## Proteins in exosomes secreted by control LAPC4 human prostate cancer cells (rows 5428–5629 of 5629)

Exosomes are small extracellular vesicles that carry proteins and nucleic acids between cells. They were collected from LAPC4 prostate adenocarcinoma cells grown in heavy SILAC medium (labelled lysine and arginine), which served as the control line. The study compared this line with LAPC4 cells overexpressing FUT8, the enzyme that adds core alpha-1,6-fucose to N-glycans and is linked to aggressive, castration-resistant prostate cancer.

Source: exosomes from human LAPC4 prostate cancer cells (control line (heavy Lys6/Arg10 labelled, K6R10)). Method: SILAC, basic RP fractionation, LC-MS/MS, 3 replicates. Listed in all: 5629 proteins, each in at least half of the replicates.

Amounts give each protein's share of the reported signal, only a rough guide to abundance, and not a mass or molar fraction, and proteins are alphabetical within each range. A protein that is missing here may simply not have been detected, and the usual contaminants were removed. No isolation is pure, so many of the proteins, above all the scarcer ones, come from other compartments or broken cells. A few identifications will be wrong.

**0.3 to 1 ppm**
ABHD16A
ABHD17C
ACTR6
AGAP1
AHCTF1
AKAP17A
AKAP8
ANKRD44
ANKS6
ARSA
ASCC1
ASPM
ATG2A
ATL1
ATP8A2
BRIP1
C1orf50
C1QTNF6
C1RL
CAPN6
CARD11
CAVIN2
CCDC138
CDC45
CDH3
CDS1
CENPH
CENPO
COA6
COMMD10
CRYL1
CTDSPL
CUL9
DENND5B
DGKE
DMXL1
DNASE1
DPF2
EDEM3
ELMO1
ELP5
ENGASE
EPB41L4A
ERCC6
FAM114A1
FBXO9
FDFT1
FDX2
FITM2
FLYWCH1
FMNL1
GDAP2
GHDC
GPX3
GSTA2/GSTA1/GSTA3
HMG20A
HPF1
ICA1/ICA1L
IFT172
IFT80
INPP5F
INTS14
ITGB4
KAT6A
KCTD10
KIAA1217
KIAA1549
LCP1
LRFN1
LRP5
LRRFIP2
LSG1
LSM3
MAD1L1
MAP4K5
MLLT1
MMS22L
MNX1
MTERF3
MUL1
NOB1
NRDE2
PAH
PARP16
PCK1
PHF10
PIGR
PLD3
PLEKHH3
PNPLA2
POGLUT1
PRORP
PTPN12
RAB30
RABL2B/RABL2A
RALGAPA2
RANBP6
RAPGEF2
RASGRP2
REEP6
RGS20
RILPL1
RPRD1A
SAMD9
SAPCD2
SCGB1A1
SCRN3
SERPINA5
SHARPIN
SIN3B
SMAD4
SNX21
SPOCK1
STING1
STX18
STXBP5
SUV39H1
SZT2
TADA1
TAPT1
TC2N
TGFB1I1
THAP12
TMBIM6
TMEM68
TMPPE
TOP3A
TPCN1
TPRG1L
TRAF7
TRAPPC10
TSEN34
TTPAL
TTYH1
TUT7
TXLNG
USP27X/USP22
USP28
USP30
VPS8
WDFY3
WEE1
ZKSCAN1
ZMYM1
ZNF773

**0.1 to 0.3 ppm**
ADAM22
ALDH1A3
ANKRD27
BGN
CABIN1
CD27
CDK5RAP1
CHD7
CHN1
CPE
CREBBP
DENND3
DIDO1
DNAJC16
FBXW8
FRRS1
GDPGP1
GINS3
GSTCD
IFT57
IPO13
KIF18B
LPIN1
LRCH3
MTMR6
MUS81
NAT1
NUP35
PARP14
PDE1B
PDSS2
PFKFB3
PLXNA4
PLXNC1
PRKCQ
PTPN18
RIC8B
SEPSECS
SIRT6
SLC38A10
SMG7
STXBP4
SYNE3
TANGO6
TMEM132A
TNFRSF12A
TRMT61B
UACA
WDR55
WNT3A/WNT3
ZBTB39
ZBTB40
ZNF292
ZNF318

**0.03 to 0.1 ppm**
CFH
GRAMD1A
ZNF668